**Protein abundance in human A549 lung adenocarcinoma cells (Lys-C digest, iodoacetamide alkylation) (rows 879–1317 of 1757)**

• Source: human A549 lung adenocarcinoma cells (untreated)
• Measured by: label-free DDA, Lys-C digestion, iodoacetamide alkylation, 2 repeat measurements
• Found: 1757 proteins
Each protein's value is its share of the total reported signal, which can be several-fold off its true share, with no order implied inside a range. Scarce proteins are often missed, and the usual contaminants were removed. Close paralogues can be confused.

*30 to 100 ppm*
• AATF [Q9NY61]
• ABCE1 [P61221]
• ABI1/ABI2 [Q8IZP0]
• ABRACL [Q9P1F3]
• ACADSB [P45954]
• ACAT2 [Q9BWD1]
• ACOT1/ACOT2 [Q86TX2]
• ACOT9 [Q9Y305]
• ACTR3 [P61158]
• ADH5 [P11766]
• ADNP [Q9H2P0]
• AFG3L2 [Q9Y4W6]
• AHCTF1 [Q8WYP5]
• AHCY [P23526]
• ANP32E [Q9BTT0]
• ANXA6 [P08133]
• AP2A2 [O94973]
• AP2B1 [P63010]
• ARFIP1 [P53367]
• ARHGAP1 [Q07960]
• ARPC3 [O15145]
• ATP5MK [Q96IX5]
• ATP6V0D1 [P61421]
• ATP6V1H [Q9UI12]
• ATXN2 [Q99700]
• ATXN2L [Q8WWM7]
• B2M [P61769]
• BAIAP2L1 [Q9UHR4]
• BAZ1B [Q9UIG0]
• BMS1 [Q14692]
• BOLA2 [Q9H3K6]
• BRD4 [O60885]
• BROX [Q5VW32]
• CALCOCO2 [Q13137]
• CARS1 [P49589]
• CCAR1 [Q8IX12]
• CCDC137 [Q6PK04]
• CCDC47 [Q96A33]
• CCDC86 [Q9H6F5]
• CCNT1 [O60563]
• CD2BP2 [O95400]
• CDC42BPB [Q9Y5S2]
• CDC73 [Q6P1J9]
• CDK1/CDK3 [P06493]
• CDK12 [Q9NYV4]
• CDK9 [P50750]
• CERS2 [Q96G23]
• CGN [Q9P2M7]
• CHAMP1 [Q96JM3]
• CHD4 [Q14839]
• CHERP [Q8IWX8]
• CHORDC1 [Q9UHD1]
• CHTOP [Q9Y3Y2]
• CLPB [Q9H078]
• CLTA [P09496]
• CLTB [P09497]
• CMC1 [Q7Z7K0]
• CNN3 [Q15417]
• COPA [P53621]
• COPS3 [Q9UNS2]
• COPS4 [Q9BT78]
• COPS7A [Q9UBW8]
• CPSF7 [Q8N684]
• CRNKL1 [Q9BZJ0]
• CS [O75390]
• CTBP2 [P56545]
• CTNNBL1 [Q8WYA6]
• CTSB [P07858]
• CUX1 [P39880]
• CYB5A [P00167]
• CYRIB [Q9NUQ9]
• DBNL [Q9UJU6]
• DDX17 [Q92841]
• DDX18 [Q9NVP1]
• DDX19A [Q9NUU7]
• DDX41 [Q9UJV9]
• DDX47 [Q9H0S4]
• DFFA [O00273]
• DHX29 [Q7Z478]
• DHX37 [Q8IY37]
• DIABLO [Q9NR28]
• DIAPH1 [O60610]
• DLAT [P10515]
• DNAJA3 [Q96EY1]
• DNAJC7 [Q99615]
• DNAJC9 [Q8WXX5]
• DNM1L [O00429]
• DNM2 [P50570]
• DRG1 [Q9Y295]
• DYNC1I2 [Q13409]
• DYNC1LI2 [O43237]
• EIF2AK2 [P19525]
• EIF2D [P41214]
• EIF4A3 [P38919]
• EIF4G2 [P78344]
• ELAVL1 [Q15717]
• ENAH [Q8N8S7]
• ENO2 [P09104]
• ENY2 [Q9NPA8]
• EPB41L2 [O43491]
• EPN1/EPN3 [Q9Y6I3]
• EPS8 [Q12929]
• ERAL1 [O75616]
• ERC1 [Q8IUD2]
• ERGIC3 [Q9Y282]
• EWSR1 [Q01844]
• FABP5 [Q01469]
• FAM98A [Q8NCA5]
• FBL [P22087]
• FKBP10 [Q96AY3]
• FKBP5 [Q13451]
• FLVCR1 [Q9Y5Y0]
• FMR1 [Q06787]
• FTH1 [P02794]
• FTO [Q9C0B1]
• GCC2 [Q8IWJ2]
• GLS [O94925]
• GOLIM4 [O00461]
• GOPC [Q9HD26]
• GPATCH8 [Q9UKJ3]
• GRIPAP1 [Q4V328]
• GTF2F1 [P35269]
• HCFC1 [P51610]
• HMBS [P08397]
• HMGB2 [P26583]
• HMGN3 [Q15651]
• HPRT1 [P00492]
• HSD17B12 [Q53GQ0]
• HSD17B4 [P51659]
• HTATIP2 [Q9BUP3]
• IDH1 [O75874]
• IMPA1 [P29218]
• INA [Q16352]
• IQGAP2 [Q13576]
• ITGA3 [P26006]
• ITGA6 [P23229]
• ITGB4 [P16144]
• ITGB5 [P18084]
• JPT2 [Q9H910]
• KIF21A [Q7Z4S6]
• KIF2C [Q99661]
• KPNA4 [O00629]
• LACTB [P83111]
• LAMC1 [P11047]
• LARP1 [Q6PKG0]
• LARS1 [Q9P2J5]
• LBR [Q14739]
• LLPH [Q9BRT6]
• LPP [Q93052]
• LRRC47 [Q8N1G4]
• LSM12 [Q3MHD2]
• LSM14A [Q8ND56]
• MAD1L1 [Q9Y6D9]
• MAP7 [Q14244]
• MAPRE1 [Q15691]
• MCM2 [P49736]
• MMAB [Q96EY8]
• MPHOSPH10 [O00566]
• MPZL1 [O95297]
• MRE11 [P49959]
• MRPL11 [Q9Y3B7]
• MRPL16 [Q9NX20]
• MRPL30 [Q8TCC3]
• MRPL48 [Q96GC5]
• MRPS11 [P82912]
• MRPS28 [Q9Y2Q9]
• MRPS31 [Q92665]
• MRPS7 [Q9Y2R9]
• MSI2 [Q96DH6]
• MYLK [Q15746]
• NARS1 [O43776]
• NCAPG [Q9BPX3]
• NDUFA10 [O95299]
• NDUFA4 [O00483]
• NDUFV1 [P49821]
• NGDN [Q8NEJ9]
• NIPSNAP1 [Q9BPW8]
• NIT2 [Q9NQR4]
• NMT1 [P30419]
• NOMO3/NOMO1/NOMO2 [P69849]
• NOSIP [Q9Y314]
• NRCAM [Q92823]
• NSA2 [O95478]
• NSDHL [Q15738]
• NT5DC1 [Q5TFE4]
• NUB1 [Q9Y5A7]
• NUDT21 [O43809]
• NUFIP2 [Q7Z417]
• OAT [P04181]
• OCIAD1 [Q9NX40]
• OLA1 [Q9NTK5]
• PABPC4 [Q13310]
• PACSIN2 [Q9UNF0]
• PAF1 [Q8N7H5]
• PAFAH1B1 [P43034]
• PAPOLA [P51003]
• PARN [O95453]
• PC [P11498]
• PCLAF [Q15004]
• PDXDC1 [Q6P996]
• PEBP1 [P30086]
• PES1 [O00541]
• PFDN1 [O60925]
• PGD [P52209]
• PGP [A6NDG6]
• PKP2 [Q99959]
• PLEKHG7 [Q6ZR37]
• PNPO [Q9NVS9]
• PNPT1 [Q8TCS8]
• POLD3 [Q15054]
• POLR1G [O15446]
• POLR2A [P24928]
• POLR2D [O15514]
• PPA2 [Q9H2U2]
• PPFIA1 [Q13136]
• PPFIBP1 [Q86W92]
• PPP1R12A [O14974]
• PPP1R8 [Q12972]
• PRDX4 [Q13162]
• PRMT1 [Q99873]
• PRPF40A [O75400]
• PRPF8 [Q6P2Q9]
• PRPS2 [P11908]
• PSAT1 [Q9Y617]
• PSMA3 [P25788]
• PSMC1 [P62191]
• PSMD6 [Q15008]
• PSMD8 [P48556]
• PSMD9 [O00233]
• PSME3IP1 [Q9GZU8]
• PTPN12 [Q05209]
• PTRH2 [Q9Y3E5]
• PYCR1 [P32322]
• QDPR [P09417]
• RAB13 [P51153]
• RAB18 [Q9NP72]
• RAB1B/RAB1C [Q9H0U4]
• RAB35 [Q15286]
• RAB5C [P51148]
• RANBP1 [P43487]
• RBBP5 [Q15291]
• RBM39 [Q14498]
• RBM4/RBM4B [Q9BWF3]
• RBM42 [Q9BTD8]
• RBM8A [Q9Y5S9]
• RCC2 [Q9P258]
• RCN2 [Q14257]
• RFC4 [P35249]
• RHOC [P08134]
• RIDA [P52758]
• RNF213 [Q63HN8]
• RNPEP [Q9H4A4]
• RPA1 [P27694]
• RPL34 [P49207]
• RPL35A [P18077]
• RPL37A [P61513]
• RPL39/RPL39P5 [P62891]
• RPN2 [P04844]
• RPP25 [Q9BUL9]
• RPRD2 [Q5VT52]
• RPS10 [P46783]
• RPS15A [P62244]
• RPS24 [P62847]
• RRM1 [P23921]
• RRP1B [Q14684]
• RRS1 [Q15050]
• RSU1 [Q15404]
• SAE1 [Q9UBE0]
• SAFB2 [Q14151]
• SART1 [O43290]
• SBDS [Q9Y3A5]
• SCAF11 [Q99590]
• SCFD1 [Q8WVM8]
• SCP2 [P22307]
• SEC11B/SEC11A [P0C7V7]
• SEC63 [Q9UGP8]
• SEPHS1 [P49903]
• SERPINB9 [P50453]
• SF3A3 [Q12874]
• SIN3A [Q96ST3]
• SKIC8 [Q9GZS3]
• SLC12A2 [P55011]
• SLC39A10 [Q9ULF5]
• SMARCC1 [Q92922]
• SMU1 [Q2TAY7]
• SNRPA [P09012]
• SPECC1 [Q5M775]
• SQOR [Q9Y6N5]
• SRP54 [P61011]
• SSR3 [Q9UNL2]
• STAM [Q92783]
• STAU1 [O95793]
• STIM1 [Q13586]
• SUCLA2 [Q9P2R7]
• SUGT1 [Q9Y2Z0]
• SYNPO [Q8N3V7]
• TARS1 [P26639]
• TAX1BP1 [Q86VP1]
• TBCB [Q99426]
• TGOLN2 [O43493]
• THUMPD1 [Q9NXG2]
• TIGAR [Q9NQ88]
• TIMM10 [P62072]
• TIMM13 [Q9Y5L4]
• TIMM8A [O60220]
• TM9SF3 [Q9HD45]
• TMX2 [Q9Y320]
• TOMM34 [Q15785]
• TOMM70 [O94826]
• TOP2B [Q02880]
• TP53I3 [Q53FA7]
• TPD52 [P55327]
• TRAM1 [Q15629]
• TRAP1 [Q12931]
• TRIP10 [Q15642]
• TRIP12 [Q14669]
• TRMT10C [Q7L0Y3]
• TRMT6 [Q9UJA5]
• TST [Q16762]
• TUBB6 [Q9BUF5]
• TWF1 [Q12792]
• TXNDC17 [Q9BRA2]
• TXNL1 [O43396]
• UBA3 [Q8TBC4]
• UBR4 [Q5T4S7]
• UFD1 [Q92890]
• UFL1 [O94874]
• UNC45A [Q9H3U1]
• UQCRC1 [P31930]
• UTP20 [O75691]
• UTP3 [Q9NQZ2]
• UTRN [P46939]
• VARS1 [P26640]
• VIL1 [P09327]
• VRK2 [Q86Y07]
• WARS1 [P23381]
• WDHD1 [O75717]
• WDR1 [O75083]
• XAB2 [Q9HCS7]
• XRN2 [Q9H0D6]
• YARS2 [Q9Y2Z4]
• ZC3H18 [Q86VM9]
• ZC3H4 [Q9UPT8]
• ZCCHC8 [Q6NZY4]
• ZNF326 [Q5BKZ1]

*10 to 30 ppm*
• ACTR1A [P61163]
• AKAP13 [Q12802]
• AKR1A1 [P14550]
• AMIGO2 [Q86SJ2]
• AP2A1 [O95782]
• ARFGAP1 [Q8N6T3]
• ARID1A [O14497]
• ATP5F1E [P56381]
• ATP6V1E1/ATP6V1E2 [P36543]
• CA12 [O43570]
• CAMK2D [Q13557]
• CASK [O14936]
• CCDC6 [Q16204]
• CD2AP [Q9Y5K6]
• CDK13 [Q14004]
• CLMN [Q96JQ2]
• CNOT1 [A5YKK6]
• CNP [P09543]
• COPG2 [Q9UBF2]
• DAP3 [P51398]
• DNAJC11 [Q9NVH1]
• DYNLT1 [P63172]
• ELOC [Q15369]
• EXOSC3 [Q9NQT5]
• FAF1 [Q9UNN5]
• FAR1 [Q8WVX9]
• GDI1 [P31150]
• GNL3 [Q9BVP2]
• GPKOW [Q92917]
• HBS1L [Q9Y450]
• HEBP2 [Q9Y5Z4]
• HMGCS1 [Q01581]
• IDH3A [P50213]
• IKBIP [Q70UQ0]
• LARP7 [Q4G0J3]
• MARS1 [P56192]
• MID1 [O15344]
• MLPH [Q9BV36]
• MRPL28 [Q13084]
• MRPS17 [Q9Y2R5]
• MTA2 [O94776]
• NAMPT [P43490]
• NAPA [P54920]
• NDUFS2 [O75306]
• NEO1 [Q92859]
• NOP53 [Q9NZM5]
• NTPCR [Q9BSD7]
• NUDT5 [Q9UKK9]
• OGDH [Q02218]
• OPTN [Q96CV9]
• OTUB1 [Q96FW1]
• OXSR1 [O95747]
• PDS5A [Q29RF7]
• PFDN6 [O15212]
• PGM1 [P36871]
• PLS1 [Q14651]
• POLR2H [P52434]
• PPP1R9B [Q96SB3]
• PPP3CA [Q08209]
• PRP4K [Q13523]
• PRXL2A [Q9BRX8]
• PSMB2 [P49721]
• PSMD10 [O75832]
• RNF40 [O75150]
• RPP30 [P78346]
• SCAF8 [Q9UPN6]
• SCD [O00767]
• SCRIB [Q14160]
• SH3BGRL3 [Q9H299]
• SLC7A7 [Q9UM01]
• SMARCA5 [O60264]
• SMARCC2 [Q8TAQ2]
• SNRPD3 [P62318]
• SOAT1 [P35610]
• SPTLC1 [O15269]
• SRSF5 [Q13243]
• SUN1 [O94901]
• SUZ12 [Q15022]
• SYNRG [Q9UMZ2]
• TARDBP [Q13148]
• TBC1D15 [Q8TC07]
• THOC2 [Q8NI27]
• TMA7 [Q9Y2S6]
• TRMT1L [Q7Z2T5]
• UACA [Q9BZF9]
• UBE2K [P61086]
• VBP1 [P61758]
• WDR46 [O15213]
• YTHDF2 [Q9Y5A9]
• YY1 [P25490]
• ZC3H11A [O75152]
• ZFYVE16 [Q7Z3T8]
• ZMYM4 [Q5VZL5]
• ZW10 [O43264]